**Oxylipins in umbilical cord plasma from human preterm infants without pulmonary hypertension**

Umbilical cord blood plasma was collected at birth from infants born before 37 weeks of gestation who did not go on to develop pulmonary hypertension. These infants were the controls in a nested case-control study and were matched to affected infants by sex and gestational age. Oxylipins are oxidized fatty-acid signalling lipids made from arachidonic, linoleic, alpha-linolenic, eicosapentaenoic and docosahexaenoic acids by cyclooxygenases, lipoxygenases and cytochrome P450 enzymes. They were measured with a targeted negative-mode LC-MS/MS panel.

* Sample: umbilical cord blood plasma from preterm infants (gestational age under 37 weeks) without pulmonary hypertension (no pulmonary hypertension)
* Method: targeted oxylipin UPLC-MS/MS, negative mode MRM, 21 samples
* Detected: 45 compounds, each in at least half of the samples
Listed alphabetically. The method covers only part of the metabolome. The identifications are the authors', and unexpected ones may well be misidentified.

* 11,12-DiHETrE
* 11-HETE
* 12(13)-Ep-9-KODE
* 12(13)-EpOME
* 12-HEPE
* 12-HETE
* 13-HODE
* 13-HOTrE
* 13-KODE
* 14(15)-EpETrE | detected in 19 of 21
* 14,15-DiHETE
* 14,15-DiHETrE
* 14-HDoHE | detected in 18 of 21
* 15(16)-EpODE | detected in 19 of 21
* 15,16-DiHODE
* 15-HEPE
* 15-HETE
* 15-keto-PGE2 | detected in 15 of 21
* 17,18-DiHETE | detected in 20 of 21
* 17-HDoHE
* 19(20)-EpDPE | detected in 13 of 21
* 19,20-DiHDPA
* 4-HDoHE
* 5,6-DiHETrE
* 5-HEPE | detected in 20 of 21
* 5-HETE
* 6-keto-PGF1a
* 8(9)-EpETrE | detected in 20 of 21
* 8,9-DiHETrE
* 8-HETE
* 9(10)-EpOME
* 9,10-DiHODE
* 9,10-DiHOME
* 9,10-Epoxystearic acid | detected in 20 of 21
* 9,12,13-TriHOME
* 9-HEPE
* 9-HETE
* 9-HODE
* 9-HOTrE
* 9-KODE
* PGD2
* PGE1 | detected in 20 of 21
* PGE2
* PGF2a | detected in 20 of 21
* TXB2 | detected in 19 of 21

The detected set covers all three enzymatic branches: prostanoids such as PGE2, PGD2 and PGF2a; lipoxygenase products such as 5-, 12- and 15-HETE and the HDoHEs; and cytochrome P450 epoxides with their soluble epoxide hydrolase diols, such as the EpOMEs and DiHOMEs. 6-keto-PGF1a and TXB2 are the stable breakdown products of prostacyclin and thromboxane A2, two opposing regulators of vascular tone. Platelets can make TXB2 and 12-HETE after the blood is drawn, so handling may affect their levels.